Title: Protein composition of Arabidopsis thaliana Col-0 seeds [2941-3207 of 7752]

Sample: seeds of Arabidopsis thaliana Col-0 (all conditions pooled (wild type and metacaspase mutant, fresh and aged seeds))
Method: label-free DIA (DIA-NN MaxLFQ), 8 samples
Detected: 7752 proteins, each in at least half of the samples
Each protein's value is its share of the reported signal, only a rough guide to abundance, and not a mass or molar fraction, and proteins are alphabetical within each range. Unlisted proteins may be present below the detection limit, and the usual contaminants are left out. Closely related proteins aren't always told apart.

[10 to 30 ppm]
symbol,protein
5FCL,"5-formyltetrahydrofolate cyclo-ligase, mitochondrial"
AAE15,"Long-chain-fatty-acid--[acyl-carrier-protein] ligase AEE15, chloroplastic"
AAPT1,Choline/ethanolaminephosphotransferase 1
ABCB25,"ABC transporter B family member 25, mitochondrial"
ABCI6,"ABC transporter I family member 6, chloroplastic"
ABCI7,"Protein ABCI7, chloroplastic"
ACBP6,Acyl-CoA-binding domain-containing protein 6
ACP5,"Acyl carrier protein 5, chloroplastic"
ALDH22A1,Aldehyde dehydrogenase 22A1
AP17,AP-2 complex subunit sigma
ARP7,Actin-related protein 7
ASG2,Protein ALTERED SEED GERMINATION 2
ASIL2,Trihelix transcription factor ASIL2
At1g03210,F15K9.19 protein
At1g04830,Ypt/Rab-GAP domain of gyp1p superfamily protein
At1g16080,Nuclear protein
At1g18700,DNAJ heat shock N-terminal domain-containing protein
At1g22510,E3 ubiquitin-protein ligase RNF170-like protein (DUF 1232)
At1g26550,Peptidyl-prolyl cis-trans isomerase
At1g26850,Probable methyltransferase PMT2
At1g28540,At1g28540
At1g33230,TMPIT-like protein
At1g36280,Adenylosuccinate lyase
At1g48460,tRNA-processing ribonuclease BN
At1g48840,Heat-inducible transcription repressor (DUF639)
At1g51650,"ATP synthase subunit epsilon, mitochondrial"
At1g56140,Probable LRR receptor-like serine/threonine-protein kinase At1g56140
At1g60970,Coatomer subunit zeta-1
At1g62730,At1g62730
At1g66130,NAD(P)-binding Rossmann-fold superfamily protein
At1g67785,Uncharacterized protein At1g67785
At1g74280,Alpha/beta-Hydrolases superfamily protein
At1g74300,Alpha/beta-Hydrolases superfamily protein
At1g75220,Sugar transporter ERD6-like 6
At1g79990,Coatomer subunit beta'-1
At2g01600,Putative clathrin assembly protein At2g01600
At2g01630,"Glucan endo-1,3-beta-glucosidase 3"
At2g02050,NADH dehydrogenase [ubiquinone] 1 beta subcomplex subunit 7
At2g02510,NADH dehydrogenase [ubiquinone] 1 beta subcomplex subunit 3-A
At2g19790,AP-4 complex subunit sigma
At2g23370,Cyclin delta-3
At2g25520,Probable sugar phosphate/phosphate translocator At2g25520
At2g26730,Probable inactive receptor kinase At2g26730
At2g35010,"Thioredoxin O1, mitochondrial"
At2g36145,Expressed protein
At2g44790,Uclacyanin-2
At2g45300,"3-phosphoshikimate 1-carboxyvinyltransferase, chloroplastic"
At3g08960,ARM repeat superfamily protein
At3g12010,C18orf8
At3g19340,Aminopeptidase (DUF3754)
At3g21360,Clavaminate synthase-like protein At3g21360
At3g28760,3-dehydroquinate synthase
At3g55140,Pectate lyase
At3g57050,"Cystathionine beta-lyase, chloroplastic"
At3g63000,NPL4-like protein 1
At3g63540,"Thylakoid lumenal 19 kDa protein, chloroplastic"
At4g04320,Malonyl-CoA decarboxylase family protein
At4g13160,At4g13160
At4g13720,Inosine triphosphate pyrophosphatase
At4g17550,Putative glycerol-3-phosphate transporter 4
At4g18930,Cyclic phosphodiesterase
At4g24330,At4g24330
At4g28480,DNAJ heat shock family protein
At4g32940,Vacuolar-processing enzyme gamma-isozyme
At4g36750,Probable NAD(P)H dehydrogenase (quinone) FQR1-like 2
At5g10020,Probable inactive receptor kinase At5g10020
At5g10070,18S rRNA aminocarboxypropyltransferase
At5g11700,Ephrin type-B receptor
At5g11900,Translation machinery-associated protein 22
At5g12110,Elongation factor 1-beta 1
At5g14105,At5g14105
At5g15610,Eukaryotic translation initiation factor 3 subunit M
At5g15870,"glucan endo-1,3-beta-D-glucosidase"
At5g16810,Protein kinase superfamily protein
At5g16930,AAA-type ATPase family protein
At5g19110,Eukaryotic aspartyl protease family protein
At5g24970,Protein kinase superfamily protein
At5g27430,Signal peptidase complex subunit 3B
At5g42850,Thioredoxin-like protein Clot
At5g44410,Berberine bridge enzyme-like 27
At5g45920,GDSL esterase/lipase At5g45920
At5g58480,"Glucan endo-1,3-beta-glucosidase 9"
At5g60760,P-loop NTPase domain-containing protein LPA1 homolog 1
ATNPC1,Patched family protein
ATS3A,Embryo-specific protein ATS3A
BGAL10,Beta-galactosidase 10
BGAL2,Beta-galactosidase 2
BIG,Auxin transport protein BIG
CATHB3,Cathepsin B-like protease 3
CBP20,Nuclear cap-binding protein subunit 2
CCP1,At2g34560
CDKC-2,Cyclin-dependent kinase C-2
CHI,Endochitinase CHI
CHMP1B,ESCRT-related protein CHMP1B
CLPP3,"ATP-dependent Clp protease proteolytic subunit 3, chloroplastic"
COAD,Phosphopantetheine adenylyltransferase
CPK21,Calcium-dependent protein kinase 21
CPK4,Calcium-dependent protein kinase 4
CpNIFS3,"Probable L-cysteine desulfhydrase, chloroplastic"
CPSF100,Cleavage and polyadenylation specificity factor subunit 2
CSN8,COP9 signalosome complex subunit 8
CTEXP,Kinase family with ARM repeat domain-containing protein
CuAOzeta,"Amine oxidase [copper-containing] zeta, peroxisomal"
CYP71B5,Cytochrome P450 71B5
CYP74A,"Allene oxide synthase, chloroplastic"
DET2,Steroid 5-alpha-reductase DET2
DHDPS2,"4-hydroxy-tetrahydrodipicolinate synthase 2, chloroplastic"
DPL1,Sphingosine-1-phosphate lyase
DPMS1,Dolichol-phosphate mannosyltransferase subunit 1
DREB2D,Dehydration-responsive element-binding protein 2D
EAAC,"Probable envelope ADP,ATP carrier protein, chloroplastic"
ELM1,Mitochondrial fission protein ELM1
ENDO1,Endonuclease 1
ENH1,Rubredoxin family protein
ENODL13,Early nodulin-like protein 13
ENODL17,Early nodulin-like protein 17
EXL5,Protein EXORDIUM-like 5
FAO1,Long-chain-alcohol oxidase FAO1
FIS1A,Mitochondrial fission 1 protein A
FKBP15-2,Peptidyl-prolyl cis-trans isomerase FKBP15-2
FNRL,F9L1.8 protein
G6PD4,"Inactive glucose-6-phosphate 1-dehydrogenase 4, chloroplastic"
GCL1,LanC-like protein GCL1
GLY3,"Persulfide dioxygenase ETHE1 homolog, mitochondrial"
GNL1,ARF guanine-nucleotide exchange factor GNL1
GSTF10,Glutathione S-transferase F10
ICDH,Peroxisomal isocitrate dehydrogenase [NADP]
ILP1,F20D23.9 protein
IPUT1,Inositol phosphorylceramide glucuronosyltransferase 1
ISPF,"2-C-methyl-D-erythritol 2,4-cyclodiphosphate synthase, chloroplastic"
ISPH,"4-hydroxy-3-methylbut-2-enyl diphosphate reductase, chloroplastic"
ISS1,Aromatic aminotransferase ISS1
ISU1,Iron-sulfur cluster assembly protein 1
KAKU4,Protein KAKU4
KDSA1,2-dehydro-3-deoxyphosphooctonate aldolase 1
KIN10,SNF1-related protein kinase catalytic subunit alpha KIN10
KIN11,SNF1-related protein kinase catalytic subunit alpha KIN11
KIN14B,Kinesin-like protein KIN-14B
KU80,ATP-dependent DNA helicase 2 subunit KU80
LAC5,Laccase-5
LPAT2,1-acyl-sn-glycerol-3-phosphate acyltransferase 2
LPR2,Multicopper oxidase LPR2
LTP1,Non-specific lipid-transfer protein 1
MAP1A,Methionine aminopeptidase 1A
MDN11.10,2-oxoglutarate (2OG) and Fe(II)-dependent oxygenase superfamily protein
MEE59,AT4g37300/C7A10_60
MIC10,MICOS complex subunit MIC10
MJB21.15,Maf-like protein
MJJ3.11,At5g05710
MNS3,"Mannosyl-oligosaccharide 1,2-alpha-mannosidase MNS3"
MPA24.11,At5g65760
MQD19.19,Aluminum induced protein with YGL and LRDR motifs
MRI1.6,At5g57700
MSG15.3,Glucose-methanol-choline (GMC) oxidoreductase family protein
MSI2,WD-40 repeat-containing protein MSI2
MSJ1.26,DNA polymerase V family
MUA22.12,Major facilitator superfamily protein
MUD21.2,AT5g66780/MUD21_2
MUK11.15,Nuclear transport factor 2 (NTF2) family protein
MUR1,"GDP-mannose 4,6 dehydratase 2"
NAC089,NAC domain-containing protein 89
NAD-ME2,"NAD-dependent malic enzyme 2, mitochondrial"
NAP1;3,Nucleosome assembly protein 1;3
NCA1,Protein NCA1
NET3A,Protein NETWORKED 3A
NHL3,NDR1/HIN1-like protein 3
NIFU4,"NifU-like protein 4, mitochondrial"
NOP5-1,Probable nucleolar protein 5-1
NOT10,AT5g35440/MOK9_2
NOT11,CCR4-NOT transcription complex subunit 11
NPSN13,Novel plant SNARE 13
NSN1,Guanine nucleotide-binding protein-like NSN1
NSP1,Thiohydroximate-O-sulfate sulfur/sulfate-lyase (nitrile-forming) NSP1
NUDT1,Nudix hydrolase 1
NUDT19,"Nudix hydrolase 19, chloroplastic"
NUP1,Nuclear pore complex protein NUP1
NUP50B,Nuclear pore complex protein NUP50B
NUP93A,Nuclear pore complex protein NUP93A
NUP98A,Nuclear pore complex protein NUP98A
P4H3,Probable prolyl 4-hydroxylase 3
P58IPK,DnaJ protein P58IPK homolog
PAH2,Phosphatidate phosphatase PAH2
PANK2,Pantothenate kinase 2
PAWH1,Tryptophan RNA-binding attenuator protein-like protein
PCAP1,Plasma membrane-associated cation-binding protein 1
PDX12,Pyridoxal 5'-phosphate synthase-like subunit PDX1.2
PDX2,Probable pyridoxal 5'-phosphate synthase subunit PDX2
PEPR1,Leucine-rich repeat receptor-like protein kinase PEPR1
PER31,Peroxidase 31
PEX5,Peroxisome biogenesis protein 5
PGR5,"Protein PROTON GRADIENT REGULATION 5, chloroplastic"
PHB4,"Prohibitin-4, mitochondrial"
PIP2-1,Aquaporin PIP2-1
PME64,Probable pectinesterase/pectinesterase inhibitor 64
PP2AB2,Serine/threonine protein phosphatase 2A 55 kDa regulatory subunit B beta isoform
PPA2,Soluble inorganic pyrophosphatase 2
PPC4-2,Probable protein phosphatase 2C 21
PRA1A1,PRA1 family protein A1
PRA1B2,PRA1 family protein B2
PRMT3,Probable protein arginine N-methyltransferase 3
PRP31,U4/U6 small nuclear ribonucleoprotein Prp31 homolog
PRP38,Pre-mRNA-splicing factor 38
PRS5,"Ribose-phosphate pyrophosphokinase 5, chloroplastic"
PSAT2,"Phosphoserine aminotransferase 2, chloroplastic"
PSS1,CDP-diacylglycerol--serine O-phosphatidyltransferase 1
PUX5,Plant UBX domain-containing protein 5
RBL19,Rhomboid-like protein 19
RBP45A,Polyadenylate-binding protein RBP45A
RBP47B',Polyadenylate-binding protein RBP47B'
RE,"Protein RETICULATA, chloroplastic"
RER2,"Protein RETICULATA-RELATED 2, chloroplastic"
RH51,DEAD-box ATP-dependent RNA helicase 51
RP2,"Pyruvate, phosphate dikinase regulatory protein 2"
rpl14,Large ribosomal subunit protein uL14c
rpl23-A,Large ribosomal subunit protein uL23cz/uL23cy
RPL24,Large ribosomal subunit protein uL24c
RPL31,Large ribosomal subunit protein bL31c
RPN13,26S proteasome regulatory subunit RPN13
RPS11B,Small ribosomal subunit protein uS17y
RPS6,Small ribosomal subunit protein bS6c
RS41,Serine/arginine-rich splicing factor RS41
SAC7,Phosphoinositide phosphatase SAC7
SAE1B-1/SAE1B-2,SUMO-activating enzyme subunit 1B-1
SCL5,Scarecrow-like protein 5
SDH2-1,"Succinate dehydrogenase [ubiquinone] iron-sulfur subunit 1, mitochondrial"
SDR2b,Short-chain dehydrogenase/reductase 2b
SE,Serrate RNA effector molecule
SGR2,Phospholipase SGR2
SKIP1,F-box protein SKIP1
SPMS,Spermine synthase
SR,Serine racemase
SRK2I,Serine/threonine-protein kinase SRK2I
SSL3,Protein STRICTOSIDINE SYNTHASE-LIKE 3
SSRP1,FACT complex subunit SSRP1
STA1,Protein STABILIZED1
SWIB2,Expressed protein
SYD,Chromatin structure-remodeling complex protein SYD
T23J7.130,Aldose 1-epimerase
T32B20.g,Tetratricopeptide repeat (TPR)-like superfamily protein
T32M21_20,At5g04420
TAF15B,Transcription initiation factor TFIID subunit 15b
TASH3,SH3 domain-containing protein
TET8,Tetraspanin-8
TIM50,Mitochondrial import inner membrane translocase subunit TIM50
TMEM18,Transmembrane protein 18
TOR,Serine/threonine-protein kinase TOR
TPC1,Two pore calcium channel protein 1
TRAPPC8,Tetratricopeptide repeat (TPR)-like superfamily protein
U2AF35B,Splicing factor U2af small subunit B
UGD2,UDP-glucose 6-dehydrogenase 2
UGE1,Bifunctional UDP-glucose 4-epimerase and UDP-xylose 4-epimerase 1
UGT74D1,UDP-glycosyltransferase 74D1
UGT75D1,UDP-glycosyltransferase 75D1
UGT78D2,Flavonol 3-O-glucosyltransferase
UGT88A1,UDP-glycosyltransferase 88A1
UNE6,LUC7 related protein
UROS,"Uroporphyrinogen-III synthase, chloroplastic"
UXS5,UDP-glucuronic acid decarboxylase 5
VAD1,"Protein VASCULAR ASSOCIATED DEATH 1, chloroplastic"
VPS18,Vacuolar sorting protein 18
VTI12,Vesicle transport v-SNARE 12
XERO1,Dehydrin Xero 1
XPO1B,Protein EXPORTIN 1B
ZDP,Polynucleotide 3'-phosphatase ZDP
ZEU1,Thymidylate kinase
ZFWD2,Zinc finger CCCH domain-containing protein 63
ZW10,Centromere/kinetochore protein zw10 homolog